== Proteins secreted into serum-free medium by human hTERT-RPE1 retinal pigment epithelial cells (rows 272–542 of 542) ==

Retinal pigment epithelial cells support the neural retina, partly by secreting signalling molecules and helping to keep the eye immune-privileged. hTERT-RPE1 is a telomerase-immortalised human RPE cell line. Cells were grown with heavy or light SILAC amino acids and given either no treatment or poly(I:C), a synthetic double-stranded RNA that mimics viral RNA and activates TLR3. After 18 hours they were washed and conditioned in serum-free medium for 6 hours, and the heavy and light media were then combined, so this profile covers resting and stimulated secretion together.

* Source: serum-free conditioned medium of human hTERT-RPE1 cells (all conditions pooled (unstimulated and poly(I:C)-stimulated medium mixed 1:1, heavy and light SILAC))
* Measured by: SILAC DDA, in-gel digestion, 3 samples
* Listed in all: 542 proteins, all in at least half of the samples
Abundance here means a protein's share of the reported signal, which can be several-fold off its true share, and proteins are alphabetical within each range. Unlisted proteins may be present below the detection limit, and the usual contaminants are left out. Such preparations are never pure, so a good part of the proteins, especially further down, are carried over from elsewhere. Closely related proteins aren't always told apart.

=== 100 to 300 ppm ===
Actin-related protein 2 (ACTR2) [P61160]; ADAMTS-like protein 1 (ADAMTSL1) [Q8N6G6]; Bone morphogenetic protein 1 (BMP1) [P13497]; Adenylyl cyclase-associated protein 1 (CAP1) [Q01518]; Carbohydrate sulfotransferase 11 (CHST11) [Q9NPF2]; Carbohydrate sulfotransferase 14 (CHST14) [Q8NCH0]; Protein FAM3C (FAM3C) [Q92520]; Filamin-C (FLNC) [Q14315]; Neutral alpha-glucosidase AB (GANAB) [Q14697]; Histone H2B type 1-K (H2BC12/H2BC12L) [O60814].
Heat shock 70 kDa protein 13 (HSPA13) [P48723]; Cytosol aminopeptidase (LAP3) [P28838]; Lysosomal acid lipase/cholesteryl ester hydrolase (LIPA) [P38571]; Leukotriene A-4 hydrolase (LTA4H) [P09960]; Latent-transforming growth factor beta-binding protein 3 (LTBP3) [Q9NS15]; Latexin (LXN) [Q9BS40]; C-type mannose receptor 2 (MRC2) [Q9UBG0]; Pappalysin-1 (PAPPA) [Q13219]; Platelet-derived growth factor C (PDGFC) [Q9NRA1]; Purine nucleoside phosphorylase (PNP) [P00491].
Glucosidase 2 subunit beta (PRKCSH) [P14314]; Endothelial protein C receptor (PROCR) [Q9UNN8]; Vitamin K-dependent protein S (PROS1) [P07225]; Proteasome subunit alpha type-5 (PSMA5) [P28066]; Proteasome subunit beta type-3 (PSMB3) [P49720]; Prothymosin alpha (PTMA) [P06454]; Receptor-type tyrosine-protein phosphatase kappa (PTPRK) [Q15262]; Small ribosomal subunit protein RACK1 (RACK1) [P63244]; Large ribosomal subunit protein eL13 (RPL13) [P26373]; Small ribosomal subunit protein eS10 (RPS10) [P46783].
Small ribosomal subunit protein uS11 (RPS14) [P62263]; Small ribosomal subunit protein uS10 (RPS20) [P60866]; Small ribosomal subunit protein eS6 (RPS6) [P62753]; T-complex protein 1 subunit alpha (TCP1) [P17987]; Talin-1 (TLN1) [Q9Y490]; Tropomyosin alpha-4 chain (TPM4) [P67936]; Tripeptidyl-peptidase 1 (TPP1) [O14773]; Tubulin beta-4B chain (TUBB4B/TUBB4A) [P68371]; Ubiquitin-conjugating enzyme E2 variant 1 (UBE2V1) [Q13404]; Xylosyltransferase 2 (XYLT2) [Q9H1B5].

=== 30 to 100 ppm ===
Actin, alpha skeletal muscle (ACTA1/ACTC1/ACTG2/…) [P68133]; Adenylosuccinate lyase (ADSL) [P30566]; N(4)-(beta-N-acetylglucosaminyl)-L-asparaginase (AGA) [P20933]; Adenosylhomocysteinase (AHCY) [P23526]; Retinaldehyde dehydrogenase 3 (ALDH1A3) [P47895]; Fructose-bisphosphate aldolase C (ALDOC) [P09972]; Annexin A5 (ANXA5) [P08758]; Acylamino-acid-releasing enzyme (APEH) [P13798]; DNA repair nuclease/redox regulator APEX1 (APEX1) [P27695]; Actin-related protein 2/3 complex subunit 1B (ARPC1B) [O15143]; Actin-related protein 2/3 complex subunit 3 (ARPC3) [O15145]; Arylsulfatase A (ARSA) [P15289]; Biotinidase (BTD) [P43251]; Complement C4-A (C4A/C4B) [P0C0L4]; Calumenin (CALU) [O43852]; F-actin-capping protein subunit beta (CAPZB) [P47756]; Carbonyl reductase [NADPH] 1 (CBR1) [P16152]; Coiled-coil domain-containing protein 80 (CCDC80) [Q76M96]; T-complex protein 1 subunit epsilon (CCT5) [P48643]; T-complex protein 1 subunit zeta (CCT6A) [P40227]; T-complex protein 1 subunit eta (CCT7) [Q99832].
CD81 antigen (CD81) [P60033]; Cadherin-2 (CDH2) [P19022]; Cofilin-2 (CFL2) [Q9Y281]; Chitinase domain-containing protein 1 (CHID1) [Q9BWS9]; Chloride intracellular channel protein 1 (CLIC1) [O00299]; CCHC-type zinc finger nucleic acid binding protein (CNBP) [P62633]; Coronin-1C (CORO1C) [Q9ULV4]; Carboxypeptidase E (CPE) [P16870]; Cysteine-rich motor neuron 1 protein (CRIM1) [Q9NZV1]; Cartilage-associated protein (CRTAP) [O75718]; Citrate synthase, mitochondrial (CS) [O75390]; Cystatin-SN (CST1) [P01037]; Di-N-acetylchitobiase (CTBS) [Q01459]; Lysosomal protective protein (CTSA) [P10619]; Pro-cathepsin H (CTSH) [P09668]; C-X-C motif chemokine 3 (CXCL3) [P19876]; Dystroglycan 1 (DAG1) [Q14118]; DNA damage-binding protein 1 (DDB1) [Q16531]; Dickkopf-related protein 1 (DKK1) [O94907]; Dihydropyrimidinase-related protein 2 (DPYSL2) [Q16555]; Destrin (DSTN) [P60981].
Deoxyuridine 5'-triphosphate nucleotidohydrolase, mitochondrial (DUT) [P33316]; Cytoplasmic dynein 1 heavy chain 1 (DYNC1H1) [Q14204]; Elongation factor 1-gamma (EEF1G) [P26641]; EGF-containing fibulin-like extracellular matrix protein 2 (EFEMP2) [O95967]; Fatty acid-binding protein 5 (FABP5) [Q01469]; Farnesyl pyrophosphate synthase (FDPS) [P14324]; Glucose-6-phosphate 1-dehydrogenase (G6PD) [P11413]; Lysosomal acid glucosylceramidase (GBA1) [P04062]; 1,4-alpha-glucan-branching enzyme (GBE1) [Q04446]; Rab GDP dissociation inhibitor alpha (GDI1) [P31150]; GDP-L-fucose synthase (GFUS) [Q13630]; Glypican-6 (GPC6) [Q9Y625]; Gelsolin (GSN) [P06396]; 40S ribosomal protein S15a (H3BN98); Histone H4 (H4C1) [P62805]; Histidine--tRNA ligase, cytoplasmic (HARS1) [P12081]; High mobility group protein HMG-I/HMG-Y (HMGA1) [P17096]; Heterogeneous nuclear ribonucleoproteins A2/B1 (HNRNPA2B1) [P22626]; Heterogeneous nuclear ribonucleoprotein A/B (HNRNPAB) [Q99729]; Heterogeneous nuclear ribonucleoproteins C1/C2 (HNRNPC) [P07910]; Antiviral innate immune response effector IFIT1 (IFIT1) [P09914].
Interferon-induced protein with tetratricopeptide repeats 3 (IFIT3) [O14879]; Cation-independent mannose-6-phosphate receptor (IGF2R) [P11717]; Insulin-like growth factor-binding protein 4 (IGFBP4) [P22692]; Importin-5 (IPO5) [O00410]; Integrin beta-like protein 1 (ITGBL1) [O95965]; Importin subunit beta-1 (KPNB1) [Q14974]; Leukemia inhibitory factor (LIF) [P15018]; Vesicular integral-membrane protein VIP36 (LMAN2) [Q12907]; Leucyl-cystinyl aminopeptidase (LNPEP) [Q9UIQ6]; Alpha-mannosidase 2 (MAN2A1) [Q16706]; Lactadherin (MFGE8) [Q08431]; Macrophage migration inhibitory factor (MIF) [P14174]; Prostate-associated microseminoprotein (MSMP) [Q1L6U9]; Metallothionein-2 (MT2A/MT1X/MT1G) [P02795]; Matrix remodeling-associated protein 8 (MXRA8) [Q9BRK3]; Myeloid-derived growth factor (MYDGF) [Q969H8]; Alpha-N-acetylglucosaminidase (NAGLU) [P54802]; Sialidase-1 (NEU1) [Q99519]; Puromycin-sensitive aminopeptidase (NPEPPS/NPEPPSL1) [P55786]; Neuropilin-2 (NRP2) [O60462]; Out at first protein homolog (OAF) [Q86UD1].
Parkinson disease protein 7 (PARK7) [Q99497]; Proliferating cell nuclear antigen (PCNA) [P12004]; Protein disulfide-isomerase A4 (PDIA4) [P13667]; Phosphoglucomutase-1 (PGM1) [P36871]; Lysosomal phospholipase A and acyltransferase (PLA2G15) [Q8NCC3]; Peptidyl-prolyl cis-trans isomerase C (PPIC) [P45877]; Peroxiredoxin-4 (PRDX4) [Q13162]; 26S proteasome non-ATPase regulatory subunit 2 (PSMD2) [Q13200]; Histone-binding protein RBBP4 (RBBP4) [Q09028]; Reelin (RELN) [P78509]; Ribonuclease inhibitor (RNH1) [P13489]; Large ribosomal subunit protein uL5 (RPL11) [P62913]; Large ribosomal subunit protein uL13 (RPL13A) [P40429]; Large ribosomal subunit protein eL14 (RPL14) [P50914]; Large ribosomal subunit protein eL15 (RPL15) [P61313]; Large ribosomal subunit protein eL20 (RPL18A) [Q02543]; Large ribosomal subunit protein eL19 (RPL19) [P84098]; Large ribosomal subunit protein eL22 (RPL22) [P35268]; Large ribosomal subunit protein eL24 (RPL24) [P83731]; Large ribosomal subunit protein eL27 (RPL27) [P61353]; Large ribosomal subunit protein uL15 (RPL27A) [P46776].
Large ribosomal subunit protein eL28 (RPL28) [P46779]; Large ribosomal subunit protein eL34 (RPL34) [P49207]; Large ribosomal subunit protein eL6 (RPL6) [Q02878]; Large ribosomal subunit protein eL8 (RPL7A) [P62424]; Large ribosomal subunit protein uL10 (RPLP0/RPLP0P6) [P05388]; Small ribosomal subunit protein uS19 (RPS15) [P62841]; Small ribosomal subunit protein uS5 (RPS2) [P15880]; Small ribosomal subunit protein uS12 (RPS23) [P62266]; Small ribosomal subunit protein eS24 (RPS24) [P62847]; Small ribosomal subunit protein eS26 (RPS26/RPS26P11) [P62854]; Small ribosomal subunit protein eS27 (RPS27/RPS27L) [P42677]; Small ribosomal subunit protein eS4, X isoform (RPS4X) [P62701]; Small ribosomal subunit protein eS7 (RPS7) [P62081]; 45 kDa calcium-binding protein (SDF4) [Q9BRK5]; Septin-11 (SEPTIN11) [Q9NVA2]; Serpin B6 (SERPINB6) [P35237]; SH3 domain-binding glutamic acid-rich-like protein 3 (SH3BGRL3) [Q9H299]; SPARC (osteonectin), cwcv and kazal like domains proteoglycan 3 (SPOCK3) [E7ENT7]; Transmembrane protein 132A (TMEM132A) [Q24JP5]; Translationally-controlled tumor protein (TPT1) [P13693]; Tubulin alpha-1A chain (TUBA1A/TUBA3E) [Q71U36].
UDP-N-acetylhexosamine pyrophosphorylase (UAP1) [Q16222]; SUMO-conjugating enzyme UBC9 (UBE2I) [P63279]; Ubiquitin-conjugating enzyme E2 N (UBE2N) [P61088]; Vascular endothelial growth factor A, long form (VEGFA) [P15692]; Vacuolar protein sorting-associated protein 26A (VPS26A) [O75436]; X-ray repair cross-complementing protein 6 (XRCC6) [P12956].

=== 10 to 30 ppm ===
Disintegrin and metalloproteinase domain-containing protein 19 (ADAM19) [Q9H013]; Angiopoietin-related protein 4 (ANGPTL4) [Q9BY76]; Annexin A1 (ANXA1) [P04083]; Apoptosis regulator BAX (BAX) [Q07812]; Branched-chain-amino-acid aminotransferase, cytosolic (BCAT1) [P54687]; Bleomycin hydrolase (BLMH) [Q13867]; Multifunctional protein CAD (CAD) [P27708]; Cullin-associated NEDD8-dissociated protein 1 (CAND1) [Q86VP6]; Soluble calcium-activated nucleotidase 1 (CANT1) [Q8WVQ1]; Cilia- and flagella-associated protein 74 (CFAP74) [Q9C0B2]; Chloride intracellular channel protein 4 (CLIC4) [Q9Y696]; Cytosolic non-specific dipeptidase (CNDP2) [Q96KP4]; Collagen alpha-1(I) chain (COL1A1) [P02452]; Coatomer subunit alpha (COPA) [P53621]; Exportin-2 (CSE1L) [P55060]; Cysteine and glycine-rich protein 1 (CSRP1) [P21291]; D-aminoacyl-tRNA deacylase 1 (DTD1) [Q8TEA8].
Eukaryotic translation initiation factor 5A-1 (EIF5A/EIF5A2/EIF5AL1) [P63241]; Fumarylacetoacetase (FAH) [P16930]; Fibrillin-2 (FBN2) [P35556]; Peptidyl-prolyl cis-trans isomerase FKBP1A (FKBP1A) [P62942]; N-acetylgalactosaminyltransferase 7 (GALNT7) [Q86SF2]; Beta-galactosidase (GLB1) [P16278]; Golgi apparatus protein 1 (GLG1) [Q92896]; Heat shock protein 105 kDa (HSPH1) [Q92598]; Hypoxia up-regulated protein 1 (HYOU1) [Q9Y4L1]; Isocitrate dehydrogenase [NADP] cytoplasmic (IDH1) [O75874]; Interferon-induced protein with tetratricopeptide repeats 2 (IFIT2) [P09913]; Interleukin-11 (IL11) [P20809]; Ras GTPase-activating-like protein IQGAP1 (IQGAP1) [P46940]; Ubiquitin-like protein ISG15 (ISG15) [P05161]; Laminin subunit beta-2 (LAMB2) [P55268]; Lysozyme C (LYZ) [P61626]; Beta-mannosidase (MANBA) [O00462].
Meteorin-like protein (METRNL) [Q641Q3]; Matrix metalloproteinase-14 (MMP14) [P50281]; BOS complex subunit NOMO1 (NOMO1/NOMO3/NOMO2) [Q15155]; Profilin-2 (PFN2) [P35080]; 6-phosphogluconolactonase (PGLS) [O95336]; Lysosomal Pro-X carboxypeptidase (PRCP) [P42785]; Proteasome subunit beta type-8 (PSMB8) [P28062]; 26S proteasome regulatory subunit 7 (PSMC2) [P35998]; 26S proteasome regulatory subunit 8 (PSMC5) [P62195]; Ras-related protein Rab-7a (RAB7A) [P51149]; Ras-related C3 botulinum toxin substrate 1 (RAC1/RAC3/RAC2) [P63000]; RNA-binding protein 3 (RBM3) [P98179]; Oligoribonuclease, mitochondrial (REXO2) [Q9Y3B8]; RNA-binding protein RO60 (RO60) [P10155]; Large ribosomal subunit protein uL22 (RPL17) [P18621]; Large ribosomal subunit protein uL14 (RPL23) [P62829]; Ribosomal protein uL24-like (RPL26L1/RPL26) [Q9UNX3].
Large ribosomal subunit protein eL29 (RPL29) [P47914]; Large ribosomal subunit protein eL31 (RPL31) [P62899]; Large ribosomal subunit protein eL32 (RPL32) [P62910]; Large ribosomal subunit protein uL29 (RPL35) [P42766]; Ribosomal protein eL42-like (RPL36AL) [Q969Q0]; Large ribosomal subunit protein uL2 (RPL8) [P62917]; Neuroserpin (SERPINI1) [Q99574]; Slit homolog 2 protein (SLIT2) [O94813]; Signal recognition particle 14 kDa protein (SRP14) [P37108]; Lupus La protein (SSB) [P05455]; Single-stranded DNA-binding protein, mitochondrial (SSBP1) [Q04837]; Ubiquitin carboxyl-terminal hydrolase 14 (USP14) [P54578]; Protein Wnt-5b (WNT5B) [Q9H1J7].

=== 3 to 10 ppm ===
Angiogenin (ANG) [P03950]; Acidic leucine-rich nuclear phosphoprotein 32 family member A (ANP32A) [P39687]; Acidic leucine-rich nuclear phosphoprotein 32 family member B (ANP32B) [Q92688]; Actin-related protein 2/3 complex subunit 1A (ARPC1A) [Q92747]; Attractin (ATRN) [O75882]; BMP-binding endothelial regulator protein (BMPER) [Q8N8U9]; CD151 antigen (CD151) [P48509]; Tetranectin (CLEC3B) [P05452]; Collagen alpha-2(I) chain (COL1A2) [P08123]; Ubiquitin-like FUBI-ribosomal protein eS30 fusion protein (FAU) [P62861]; Four and a half LIM domains protein 2 (FHL2) [Q14192]; Histone H2A type 1-J (H2AC14/H2AC12/H2AJ/…) [Q99878].
Histone H3.2 (H3C15/H3-3A/H3C1/…) [Q71DI3]; Importin-7 (IPO7) [O95373]; Mannosyl-oligosaccharide 1,2-alpha-mannosidase IA (MAN1A1) [P33908]; NADP-dependent malic enzyme (ME1) [P48163]; Meteorin (METRN) [Q9UJH8]; NAD(P)H-hydrate epimerase (NAXE) [Q8NCW5]; Obg-like ATPase 1 (OLA1) [Q9NTK5]; Protocadherin-7 (PCDH7) [O60245]; 26S proteasome non-ATPase regulatory subunit 1 (PSMD1) [Q99460]; Glycogen phosphorylase, brain form (PYGB) [P11216]; Ras-related protein Rab-11A (RAB11A/RAB11B) [P62491]; Large ribosomal subunit protein uL23 (RPL23A) [P62750].
Small ribosomal subunit protein eS12 (RPS12) [P25398]; Small ribosomal subunit protein uS8 (RPS15A) [P62244]; Small ribosomal subunit protein uS14 (RPS29) [P62273]; Protein SET (SET/SETSIP) [Q01105]; Sorting nexin-3 (SNX3) [O60493]; Stathmin (STMN1) [P16949]; Trafficking protein particle complex subunit 3 (TRAPPC3) [O43617]; Twinfilin-1 (TWF1) [Q12792]; Thioredoxin (TXN) [P10599].

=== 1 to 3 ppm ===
Disintegrin and metalloproteinase domain-containing protein 15 (ADAM15) [Q13444]; Ras suppressor protein 1 (RSU1) [Q15404].